# LOC107918892 – Non-specific lipid-transfer protein, Gossypium hirsutum

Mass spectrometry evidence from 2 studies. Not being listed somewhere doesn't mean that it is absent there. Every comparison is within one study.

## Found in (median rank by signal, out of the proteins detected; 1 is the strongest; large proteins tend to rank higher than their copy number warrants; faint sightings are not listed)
• anther	#68 of 3100 (1 study)
• mature pollen	#82 of 4400 (1 study)
• pollen	#180 of 810 (1 study)
• pollen, uninucleate microspore stage	#440 of 4400 (1 study)